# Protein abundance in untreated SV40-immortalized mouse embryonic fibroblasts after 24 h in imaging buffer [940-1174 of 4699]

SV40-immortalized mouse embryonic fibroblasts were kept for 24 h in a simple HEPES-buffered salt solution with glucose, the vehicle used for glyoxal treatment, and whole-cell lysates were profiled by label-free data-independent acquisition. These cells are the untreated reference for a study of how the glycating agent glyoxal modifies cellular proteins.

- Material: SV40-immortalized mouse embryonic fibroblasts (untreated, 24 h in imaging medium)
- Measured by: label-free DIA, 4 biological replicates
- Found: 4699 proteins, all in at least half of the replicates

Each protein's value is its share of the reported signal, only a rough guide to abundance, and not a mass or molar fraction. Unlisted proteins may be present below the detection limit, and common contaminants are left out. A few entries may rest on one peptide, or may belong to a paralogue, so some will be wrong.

| rank | gene name | accession | protein | abundance (%) |
| --- | --- | --- | --- | --- |
| 940 | Dis3 | Q9CSH3 | Exosome complex exonuclease RRP44 | 0.018 |
| 941 | Nucb2 | P81117 | Nucleobindin-2 | 0.018 |
| 942 | Plod2 | Q9R0B9 | Procollagen-lysine,2-oxoglutarate 5-dioxygenase 2 | 0.018 |
| 943 | Pgrmc2 | Q80UU9 | Membrane-associated progesterone receptor component 2 | 0.018 |
| 944 | Pck2 | Q8BH04 | Phosphoenolpyruvate carboxykinase [GTP], mitochondrial | 0.018 |
| 945 | Myg1 | Q9JK81 | MYG1 exonuclease | 0.018 |
| 946 | Rbm17 | Q8JZX4 | Splicing factor 45 | 0.018 |
| 947 | Copb1 | Q9JIF7 | Coatomer subunit beta | 0.018 |
| 948 | Sumo2 | P61957 | Small ubiquitin-related modifier 2 | 0.018 |
| 949 | Myadm | O35682 | Myeloid-associated differentiation marker | 0.018 |
| 950 | Rps15 | P62843 | Small ribosomal subunit protein uS19 | 0.018 |
| 951 | Tmem109 | Q3UBX0 | Voltage-gated monoatomic cation channel TMEM109 | 0.018 |
| 952 | Sdhb | Q9CQA3 | Succinate dehydrogenase [ubiquinone] iron-sulfur subunit, mitochondrial | 0.017 |
| 953 | Map1lc3b | Q9CQV6 | Microtubule-associated protein 1 light chain 3 beta | 0.017 |
| 954 | Rbm8a | Q9CWZ3 | RNA-binding protein 8A | 0.017 |
| 955 | Rab5c | P35278 | Ras-related protein Rab-5C | 0.017 |
| 956 | Mat2a | Q3THS6 | S-adenosylmethionine synthase isoform type-2 | 0.017 |
| 957 | Tmed10 | Q9D1D4 | Transmembrane emp24 domain-containing protein 10 | 0.017 |
| 958 | Tpp2 | Q64514 | Tripeptidyl-peptidase 2 | 0.017 |
| 959 | Nae1 | Q8VBW6 | NEDD8-activating enzyme E1 regulatory subunit | 0.017 |
| 960 | Hdac1 | O09106 | Histone deacetylase 1 | 0.017 |
| 961 | Cnih4 | Q9CX13 | Protein cornichon homolog 4 | 0.017 |
| 962 | Map2k1 | P31938 | Dual specificity mitogen-activated protein kinase kinase 1 | 0.017 |
| 963 | Rrbp1 | Q99PL5 | Ribosome-binding protein 1 | 0.017 |
| 964 | Sf3a3 | Q9D554 | Splicing factor 3A subunit 3 | 0.017 |
| 965 | Sacm1l | Q9EP69 | Phosphatidylinositol-3-phosphatase SAC1 | 0.017 |
| 966 | Eif4ebp1 | Q60876 | Eukaryotic translation initiation factor 4E-binding protein 1 | 0.017 |
| 967 | Tmprss11b | Q14C59 | Transmembrane protease serine 11B-like protein | 0.017 |
| 968 | Uchl3 | Q9JKB1 | Ubiquitin carboxyl-terminal hydrolase isozyme L3 | 0.017 |
| 969 | Anp32e | P97822 | Acidic leucine-rich nuclear phosphoprotein 32 family member E | 0.017 |
| 970 | Slc7a5 | Q9Z127 | Large neutral amino acids transporter small subunit 1 | 0.017 |
| 971 | Cept1 | Q8BGS7 | Choline/ethanolaminephosphotransferase 1 | 0.017 |
| 972 | Sucla2 | Q9Z2I9 | Succinate--CoA ligase [ADP-forming] subunit beta, mitochondrial | 0.017 |
| 973 | Ide | Q9JHR7 | Insulin-degrading enzyme | 0.017 |
| 974 | Tmx1 | Q8VBT0 | Thioredoxin-related transmembrane protein 1 | 0.017 |
| 975 | Farsb | Q9WUA2 | Phenylalanine--tRNA ligase beta subunit | 0.017 |
| 976 | Lpp | Q8BFW7 | Lipoma-preferred partner homolog | 0.017 |
| 977 | Uqcrfs1 | Q9CR68 | Cytochrome b-c1 complex subunit Rieske, mitochondrial | 0.017 |
| 978 | Sh3bgrl | Q9JJU8 | Adapter Sh3bgrl | 0.017 |
| 979 | Ubap2l | Q80X50 | Ubiquitin-associated protein 2-like | 0.017 |
| 980 | Bin1 | O08539 | Myc box-dependent-interacting protein 1 | 0.017 |
| 981 | Lig1 | P37913 | DNA ligase 1 | 0.017 |
| 982 | Aatf | Q9JKX4 | Protein AATF | 0.017 |
| 983 | Abcf1 | Q6P542 | ATP-binding cassette sub-family F member 1 | 0.017 |
| 984 | Arpc1b | Q9WV32 | Actin-related protein 2/3 complex subunit 1B | 0.017 |
| 985 | Fermt2 | Q8CIB5 | Fermitin family homolog 2 | 0.017 |
| 986 | Atxn2l | Q7TQH0 | Ataxin-2-like protein | 0.017 |
| 987 | Srsf4 | Q8VE97 | Serine/arginine-rich splicing factor 4 | 0.017 |
| 988 | Smc2 | Q8CG48 | Structural maintenance of chromosomes protein 2 | 0.017 |
| 989 | Atp5mk | Q78IK2 | ATP synthase F(0) complex subunit k, mitochondrial | 0.016 |
| 990 | Irf2bp2 | E9Q1P8 | Interferon regulatory factor 2-binding protein 2 | 0.016 |
| 991 | Igf2bp3 | Q9CPN8 | Insulin-like growth factor 2 mRNA-binding protein 3 | 0.016 |
| 992 | Napa | Q9DB05 | Alpha-soluble NSF attachment protein | 0.016 |
| 993 | Atp5f1e | P56382 | ATP synthase F(1) complex subunit epsilon, mitochondrial | 0.016 |
| 994 | Ndufa13 | Q9ERS2 | NADH dehydrogenase [ubiquinone] 1 alpha subcomplex subunit 13 | 0.016 |
| 995 | Fam162a | Q9D6U8 | Protein FAM162A | 0.016 |
| 996 | Sec61a1 | P61620 | Protein transport protein Sec61 subunit alpha isoform 1 | 0.016 |
| 997 | Carm1 | Q9WVG6 | Histone-arginine methyltransferase CARM1 | 0.016 |
| 998 | Ufd1 | P70362 | Ubiquitin recognition factor in ER-associated degradation protein 1 | 0.016 |
| 999 | Trap1 | Q9CQN1 | Heat shock protein 75 kDa, mitochondrial | 0.016 |
| 1000 | Eif3f | Q9DCH4 | Eukaryotic translation initiation factor 3 subunit F | 0.016 |
| 1001 | Asph | Q8BSY0 | Aspartyl/asparaginyl beta-hydroxylase | 0.016 |
| 1002 | Ube2m | P61082 | NEDD8-conjugating enzyme Ubc12 | 0.016 |
| 1003 | Camk2b | P28652 | Calcium/calmodulin-dependent protein kinase type II subunit beta | 0.016 |
| 1004 | Hnrnph2 | P70333 | Heterogeneous nuclear ribonucleoprotein H2 | 0.016 |
| 1005 | Eci1 | P42125 | Enoyl-CoA delta isomerase 1, mitochondrial | 0.016 |
| 1006 | Cd109 | Q8R422 | CD109 antigen | 0.016 |
| 1007 | Marcksl1 | P28667 | MARCKS-related protein | 0.016 |
| 1008 | Capza2 | P47754 | F-actin-capping protein subunit alpha-2 | 0.016 |
| 1009 | Tmx3 | Q8BXZ1 | Protein disulfide-isomerase TMX3 | 0.016 |
| 1010 | Csnk2b | P67871 | Casein kinase II subunit beta | 0.016 |
| 1011 | Cmpk1 | Q9DBP5 | UMP-CMP kinase | 0.016 |
| 1012 | Sod2 | P09671 | Superoxide dismutase [Mn], mitochondrial | 0.016 |
| 1013 | Srprb | P47758 | Signal recognition particle receptor subunit beta | 0.016 |
| 1014 | Erh | P84089 | Enhancer of rudimentary homolog | 0.016 |
| 1015 | Ywhag | P61982 | 14-3-3 protein gamma | 0.016 |
| 1016 | Sun2 | Q8BJS4 | SUN domain-containing protein 2 | 0.016 |
| 1017 | Kpna2 | P52293 | Importin subunit alpha-1 | 0.016 |
| 1018 | Nomo1 | Q6GQT9 | BOS complex subunit NOMO1 | 0.016 |
| 1019 | Dnaja2 | Q9QYJ0 | DnaJ homolog subfamily A member 2 | 0.016 |
| 1020 | Mta2 | Q9R190 | Metastasis-associated protein MTA2 | 0.016 |
| 1021 | Ppp1cc | P63087 | Serine/threonine-protein phosphatase PP1-gamma catalytic subunit | 0.016 |
| 1022 | Mtrex | Q9CZU3 | Exosome RNA helicase MTR4 | 0.016 |
| 1023 | Tpr | F6ZDS4 | Nucleoprotein TPR | 0.016 |
| 1024 | Sh3bgrl3 | Q91VW3 | SH3 domain-binding glutamic acid-rich-like protein 3 | 0.016 |
| 1025 | Cav1 | P49817 | Caveolin-1 | 0.016 |
| 1026 | Twf1 | Q91YR1 | Twinfilin-1 | 0.016 |
| 1027 | Sgta | Q8BJU0 | Small glutamine-rich tetratricopeptide repeat-containing protein alpha | 0.016 |
| 1028 | Dpp7 | Q9ET22 | Dipeptidyl peptidase 2 | 0.016 |
| 1029 | Sae1 | Q9R1T2 | SUMO-activating enzyme subunit 1 | 0.016 |
| 1030 | Fip1l1 | Q9D824 | Pre-mRNA 3'-end-processing factor FIP1 | 0.016 |
| 1031 | Tomm40 | Q9QYA2 | Mitochondrial import receptor subunit TOM40 homolog | 0.016 |
| 1032 | Rala | P63321 | Ras-related protein Ral-A | 0.015 |
| 1033 | Vps29 | Q9QZ88 | Vacuolar protein sorting-associated protein 29 | 0.015 |
| 1034 | Rtn3 | Q9ES97 | Reticulon-3 | 0.015 |
| 1035 | RTRAF | Q9CQE8 | RNA transcription, translation and transport factor protein | 0.015 |
| 1036 | Pes1 | Q9EQ61 | Pescadillo homolog | 0.015 |
| 1037 | Ogdh | Q60597 | 2-oxoglutarate dehydrogenase complex component E1 | 0.015 |
| 1038 | Dctn1 | O08788 | Dynactin subunit 1 | 0.015 |
| 1039 | Gpd2 | Q64521 | Glycerol-3-phosphate dehydrogenase, mitochondrial | 0.015 |
| 1040 | Mob2 | Q8VI63 | MOB kinase activator 2 | 0.015 |
| 1041 | Ranbp3 | Q9CT10 | Ran-binding protein 3 | 0.015 |
| 1042 | Arl3 | Q9WUL7 | ADP-ribosylation factor-like protein 3 | 0.015 |
| 1043 | Arl8a | Q8VEH3 | ADP-ribosylation factor-like protein 8A | 0.015 |
| 1044 | Csde1 | Q91W50 | Cold shock domain-containing protein E1 | 0.015 |
| 1045 | Ergic1 | Q9DC16 | Endoplasmic reticulum-Golgi intermediate compartment protein 1 | 0.015 |
| 1046 | Pdcd5 | P56812 | Programmed cell death protein 5 | 0.015 |
| 1047 | Dpy30 | Q99LT0 | Protein dpy-30 homolog | 0.015 |
| 1048 | Tmco1 | Q921L3 | Calcium load-activated calcium channel | 0.015 |
| 1049 | Arhgef2 | Q60875 | Rho guanine nucleotide exchange factor 2 | 0.015 |
| 1050 | Lsm3 | P62311 | U6 snRNA-associated Sm-like protein LSm3 | 0.015 |
| 1051 | Gorasp2 | Q99JX3 | Golgi reassembly-stacking protein 2 | 0.015 |
| 1052 | Isg15 | Q64339 | Ubiquitin-like protein ISG15 | 0.015 |
| 1053 | Surf4 | Q64310 | Surfeit locus protein 4 | 0.015 |
| 1054 | Arf5 | P84084 | ADP-ribosylation factor 5 | 0.015 |
| 1055 | Erlin2 | Q8BFZ9 | Erlin-2 | 0.015 |
| 1056 | Tlr2 | Q9QUN7 | Toll-like receptor 2 | 0.015 |
| 1057 | Rcn1 | Q05186 | Reticulocalbin-1 | 0.015 |
| 1058 | Dynlrb1 | P62627 | Dynein light chain roadblock-type 1 | 0.015 |
| 1059 | Fen1 | P39749 | Flap endonuclease 1 | 0.015 |
| 1060 | Eif4g2 | Q62448 | Eukaryotic translation initiation factor 4 gamma 2 | 0.015 |
| 1061 | Ndufb11 | O09111 | NADH dehydrogenase [ubiquinone] 1 beta subcomplex subunit 11, mitochondrial | 0.015 |
| 1062 | Lsm2 | O35900 | U6 snRNA-associated Sm-like protein LSm2 | 0.015 |
| 1063 | Coro1b | Q9WUM3 | Coronin-1B | 0.015 |
| 1064 | Sf3a2 | Q62203 | Splicing factor 3A subunit 2 | 0.015 |
| 1065 | Psmd2 | Q8VDM4 | 26S proteasome non-ATPase regulatory subunit 2 | 0.015 |
| 1066 | Ndufs7 | Q9DC70 | NADH dehydrogenase [ubiquinone] iron-sulfur protein 7, mitochondrial | 0.015 |
| 1067 | Mtfr1l | Q9CWE0 | Mitochondrial fission regulator 1-like | 0.015 |
| 1068 | Znf207 | Q9JMD0 | BUB3-interacting and GLEBS motif-containing protein ZNF207 | 0.015 |
| 1069 | Tcerg1 | Q8CGF7 | Transcription elongation regulator 1 | 0.015 |
| 1070 | Slc7a1 | Q09143 | High affinity cationic amino acid transporter 1 | 0.015 |
| 1071 | Strap | Q9Z1Z2 | Serine-threonine kinase receptor-associated protein | 0.015 |
| 1072 | Cops5 | O35864 | COP9 signalosome complex subunit 5 | 0.015 |
| 1073 | Gnl1 | P36916 | Guanine nucleotide-binding protein-like 1 | 0.015 |
| 1074 | Ipo7 | Q9EPL8 | Importin-7 | 0.015 |
| 1075 | Sptbn1 | Q62261 | Spectrin beta chain, non-erythrocytic 1 | 0.015 |
| 1076 | Sfxn1 | Q99JR1 | Sideroflexin-1 | 0.015 |
| 1077 | Lmnb2 | P21619 | Lamin-B2 | 0.015 |
| 1078 | Ctnnd1 | P30999 | Catenin delta-1 | 0.015 |
| 1079 | Lsm6 | P62313 | U6 snRNA-associated Sm-like protein LSm6 | 0.015 |
| 1080 | Uchl5 | Q9WUP7 | Ubiquitin carboxyl-terminal hydrolase isozyme L5 | 0.014 |
| 1081 | Cpsf7 | Q8BTV2 | Cleavage and polyadenylation specificity factor subunit 7 | 0.014 |
| 1082 | Igf2bp1 | O88477 | Insulin-like growth factor 2 mRNA-binding protein 1 | 0.014 |
| 1083 | Purb | O35295 | Transcriptional regulator protein Pur-beta | 0.014 |
| 1084 | Naa10 | Q9QY36 | N-alpha-acetyltransferase 10 | 0.014 |
| 1085 | Lrpprc | Q6PB66 | Leucine-rich PPR motif-containing protein, mitochondrial | 0.014 |
| 1086 | Pfdn1 | Q9CWM4 | Prefoldin subunit 1 | 0.014 |
| 1087 | Gdi1 | P50396 | Rab GDP dissociation inhibitor alpha | 0.014 |
| 1088 | Snrpb2 | Q9CQI7 | U2 small nuclear ribonucleoprotein B'' | 0.014 |
| 1089 | Slc16a1 | P53986 | Monocarboxylate transporter 1 | 0.014 |
| 1090 | Fgd5 | Q80UZ0 | FYVE, RhoGEF and PH domain-containing protein 5 | 0.014 |
| 1091 | Cops6 | O88545 | COP9 signalosome complex subunit 6 | 0.014 |
| 1092 | Pkp1 | P97350 | Plakophilin-1 | 0.014 |
| 1093 | Ctps1 | P70698 | CTP synthase 1 | 0.014 |
| 1094 | Mpp1 | P70290 | 55 kDa erythrocyte membrane protein | 0.014 |
| 1095 | Qdpr | Q8BVI4 | Dihydropteridine reductase | 0.014 |
| 1096 | Lima1 | Q9ERG0 | LIM domain and actin-binding protein 1 | 0.014 |
| 1097 | Tsn | Q62348 | Translin | 0.014 |
| 1098 | Sh3glb1 | Q9JK48 | Endophilin-B1 | 0.014 |
| 1099 | Fkbp9 | Q9Z247 | Peptidyl-prolyl cis-trans isomerase FKBP9 | 0.014 |
| 1100 | Atp6v0c | P63082 | V-type proton ATPase 16 kDa proteolipid subunit c | 0.014 |
| 1101 | Ap2s1 | P62743 | AP-2 complex subunit sigma | 0.014 |
| 1102 | Pttg1ip | Q8R143 | Pituitary tumor-transforming gene 1 protein-interacting protein | 0.014 |
| 1103 | Abce1 | P61222 | ATP-binding cassette sub-family E member 1 | 0.014 |
| 1104 | Smarca4 | Q3TKT4 | SWI/SNF-related matrix-associated actin-dependent regulator of chromatin subfamily A member 4 | 0.014 |
| 1105 | Sephs1 | Q8BH69 | Selenide, water dikinase 1 | 0.014 |
| 1106 | Luc7l2 | Q7TNC4 | Putative RNA-binding protein Luc7-like 2 | 0.014 |
| 1107 | Kif5b | Q61768 | Kinesin-1 heavy chain | 0.014 |
| 1108 | Tmem33 | Q9CR67 | Transmembrane protein 33 | 0.014 |
| 1109 | Pcmt1 | P23506 | Protein-L-isoaspartate(D-aspartate) O-methyltransferase | 0.014 |
| 1110 | Sqstm1 | Q64337 | Sequestosome-1 | 0.014 |
| 1111 | Ap2b1 | Q9DBG3 | AP-2 complex subunit beta | 0.014 |
| 1112 | Abcf2 | Q99LE6 | ATP-binding cassette sub-family F member 2 | 0.014 |
| 1113 | Nfic | P70255 | Nuclear factor 1 C-type | 0.014 |
| 1114 | Rpl22l1 | Q9D7S7 | Ribosomal protein eL22-like 1 | 0.014 |
| 1115 | Ugp2 | Q91ZJ5 | UTP--glucose-1-phosphate uridylyltransferase | 0.014 |
| 1116 | Myo5a | Q99104 | Unconventional myosin-Va | 0.014 |
| 1117 | Rap1b | Q99JI6 | Ras-related protein Rap-1b | 0.014 |
| 1118 | Nup133 | Q8R0G9 | Nuclear pore complex protein Nup133 | 0.014 |
| 1119 | Npc2 | Q9Z0J0 | NPC intracellular cholesterol transporter 2 | 0.014 |
| 1120 | Ergic3 | Q9CQE7 | Endoplasmic reticulum-Golgi intermediate compartment protein 3 | 0.014 |
| 1121 | Rbmxl1 | Q91VM5 | RNA binding motif protein, X-linked-like-1 | 0.014 |
| 1122 | Slc25a12 | Q8BH59 | Electrogenic aspartate/glutamate antiporter SLC25A12, mitochondrial | 0.014 |
| 1123 | Psmb3 | Q9R1P1 | Proteasome subunit beta type-3 | 0.014 |
| 1124 | Leo1 | Q5XJE5 | RNA polymerase-associated protein LEO1 | 0.014 |
| 1125 | Cisd1 | Q91WS0 | CDGSH iron-sulfur domain-containing protein 1 | 0.014 |
| 1126 | Tor1aip1 | Q921T2 | Torsin-1A-interacting protein 1 | 0.014 |
| 1127 | Smc1a | Q9CU62 | Structural maintenance of chromosomes protein 1A | 0.014 |
| 1128 | Ppp1cb | P62141 | Serine/threonine-protein phosphatase PP1-beta catalytic subunit | 0.014 |
| 1129 | Dnajc9 | Q91WN1 | DnaJ homolog subfamily C member 9 | 0.014 |
| 1130 | Pafah1b3 | Q61205 | Platelet-activating factor acetylhydrolase IB subunit alpha1 | 0.014 |
| 1131 | Rfc4 | Q99J62 | Replication factor C subunit 4 | 0.014 |
| 1132 | Tomm22 | Q9CPQ3 | Mitochondrial import receptor subunit TOM22 homolog | 0.014 |
| 1133 | Cops4 | O88544 | COP9 signalosome complex subunit 4 | 0.014 |
| 1134 | Pak2 | Q8CIN4 | Serine/threonine-protein kinase PAK 2 | 0.014 |
| 1135 | Acadm | P45952 | Medium-chain specific acyl-CoA dehydrogenase, mitochondrial | 0.014 |
| 1136 | Suclg1 | Q9WUM5 | Succinate--CoA ligase [ADP/GDP-forming] subunit alpha, mitochondrial | 0.014 |
| 1137 | Mydgf | Q9CPT4 | Myeloid-derived growth factor | 0.014 |
| 1138 | Ipo9 | Q91YE6 | Importin-9 | 0.014 |
| 1139 | Kpna3 | O35344 | Importin subunit alpha-4 | 0.013 |
| 1140 | Fxr1 | Q61584 | RNA-binding protein FXR1 | 0.013 |
| 1141 | Acot2 | Q9QYR9 | Acyl-coenzyme A thioesterase 2, mitochondrial | 0.013 |
| 1142 | Ero1a | Q8R180 | ERO1-like protein alpha | 0.013 |
| 1143 | Parp2 | O88554 | Poly [ADP-ribose] polymerase 2 | 0.013 |
| 1144 | Atp6v1f | Q9D1K2 | V-type proton ATPase subunit F | 0.013 |
| 1145 | Gpn3 | Q9D3W4 | GPN-loop GTPase 3 | 0.013 |
| 1146 | Cyb5a | P56395 | Cytochrome b5 | 0.013 |
| 1147 | Stoml2 | Q99JB2 | Stomatin-like protein 2, mitochondrial | 0.013 |
| 1148 | Dap | Q91XC8 | Death-associated protein 1 | 0.013 |
| 1149 | Atad3a | Q925I1 | ATPase family AAA domain-containing protein 3A | 0.013 |
| 1150 | Lta4h | P24527 | Leukotriene A-4 hydrolase | 0.013 |
| 1151 | Praf2 | Q9JIG8 | PRA1 family protein 2 | 0.013 |
| 1152 | Pak1 | O88643 | Serine/threonine-protein kinase PAK 1 | 0.013 |
| 1153 | Ubxn1 | Q922Y1 | UBX domain-containing protein 1 | 0.013 |
| 1154 | Blvra | Q9CY64 | Biliverdin reductase A | 0.013 |
| 1155 | Arl1 | P61211 | ADP-ribosylation factor-like protein 1 | 0.013 |
| 1156 | Cisd2 | Q9CQB5 | CDGSH iron-sulfur domain-containing protein 2 | 0.013 |
| 1157 | Samhd1 | Q60710 | Deoxynucleoside triphosphate triphosphohydrolase SAMHD1 | 0.013 |
| 1158 | Prpf6 | Q91YR7 | Pre-mRNA-processing factor 6 | 0.013 |
| 1159 | Slc25a11 | Q9CR62 | Mitochondrial 2-oxoglutarate/malate carrier protein | 0.013 |
| 1160 | Pabpn1 | Q8CCS6 | Polyadenylate-binding protein 2 | 0.013 |
| 1161 | Pycr3 | Q9DCC4 | Pyrroline-5-carboxylate reductase 3 | 0.013 |
| 1162 | Papss1 | Q60967 | Bifunctional 3'-phosphoadenosine 5'-phosphosulfate synthase 1 | 0.013 |
| 1163 | Rab11b | P46638 | Ras-related protein Rab-11B | 0.013 |
| 1164 | Crtap | Q9CYD3 | Cartilage-associated protein | 0.013 |
| 1165 | Pitrm1 | Q8K411 | Presequence protease, mitochondrial | 0.013 |
| 1166 | Akap12 | Q9WTQ5 | A-kinase anchor protein 12 | 0.013 |
| 1167 | Phf14 | Q9D4H9 | PHD finger protein 14 | 0.013 |
| 1168 | Ccar1 | Q8CH18 | Cell division cycle and apoptosis regulator protein 1 | 0.013 |
| 1169 | Adsl | P54822 | Adenylosuccinate lyase | 0.013 |
| 1170 | Lamb1 | P02469 | Laminin subunit beta-1 | 0.013 |
| 1171 | Slc25a25 | A2ASZ8 | Mitochondrial adenyl nucleotide antiporter SLC25A25 | 0.013 |
| 1172 | Hm13 | Q9D8V0 | Signal peptide peptidase | 0.013 |
| 1173 | Chic2 | Q9D9G3 | Cysteine-rich hydrophobic domain-containing protein 2 | 0.013 |
| 1174 | Ckap5 | A2AGT5 | Cytoskeleton-associated protein 5 | 0.013 |